## Vitis vinifera VIT_10s0042g00150, Prefoldin subunit 5 [A5BBT9]

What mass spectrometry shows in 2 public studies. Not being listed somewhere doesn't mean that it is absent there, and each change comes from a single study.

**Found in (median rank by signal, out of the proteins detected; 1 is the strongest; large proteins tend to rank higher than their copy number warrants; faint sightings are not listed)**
  berry mesocarp [rank 860 of 1400 (1 study)]
  leaf [rank 1700 of 2900 (1 study)]
  leaf (Vitis vinifera with Grapevine red blotch virus) [rank 1900 of 3000 (1 study)]